**Bacillus subtilis csaA Probable chaperone CsaA [P37584]**

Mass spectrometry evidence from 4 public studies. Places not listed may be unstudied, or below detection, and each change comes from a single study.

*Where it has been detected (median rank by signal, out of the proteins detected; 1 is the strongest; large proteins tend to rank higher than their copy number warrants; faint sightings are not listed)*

* spores and germinating cells: no. 630 of 1500 (1 study)
* cultured cells: no. 1000 of 1700 (2 studies, 660 to 1300)

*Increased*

* 3% ethanol (60 min) vs untreated, in stressosome deletion strain [Bacillus subtilis PY79 cells with clean deletion of rsbRA-rsbS and all other stressosome components]: quantified only in Deletion ethanol (n=3)